rpia-1 – Probable-ribose 5-phosphate isomerase, Caenorhabditis elegans

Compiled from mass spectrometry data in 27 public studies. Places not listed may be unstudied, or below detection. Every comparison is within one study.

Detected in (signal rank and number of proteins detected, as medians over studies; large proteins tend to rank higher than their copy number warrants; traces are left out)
  whole animal — rank 820 of 5000 (3 studies, 260 to 1400)
  whole organism — rank 830 of 4100 (6 studies, 610 to 1300)
  dauer larva — rank 820 of 3100 (1 study)
  whole body — rank 1100 of 5100 (8 studies, middle half 650 to 1200)
  young adult — rank 1200 of 5200 (2 studies, 920 to 1400)
  L4 larva — rank 1000 of 3800 (2 studies, 970 to 1100)
  larva — rank 980 of 3300 (1 study)
  embryo — rank 820 of 1900 (1 study)
  gravid adult — rank 1100 of 3400 (1 study)
  gonad — rank 1100 of 2500 (1 study)
  intestine — rank 1100 of 2100 (1 study)
  adult worm — rank 1400 of 2100 (1 study)

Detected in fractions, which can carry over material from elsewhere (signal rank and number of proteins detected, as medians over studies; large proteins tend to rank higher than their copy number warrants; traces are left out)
  whole-animal lysate, soluble fraction — rank 1100 of 4000 (1 study)
  whole animal, insoluble fraction — rank 1100 of 3900 (1 study)

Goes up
  adult day 5 vs adult day 1 — single whole adult Caenorhabditis elegans worms — 1.5-fold (n=11)

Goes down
  adult day 10 vs adult day 5 — single whole adult Caenorhabditis elegans worms — 1.7-fold (n=10)
  day 6 vs day 0, wild type — insoluble protein aggregates from Caenorhabditis elegans — 2.8-fold (n=3)
  adult day 12 vs adult day 2, both control RNAi — whole adult Caenorhabditis elegans worms fed E. coli HT115 — 1.9-fold (n=5)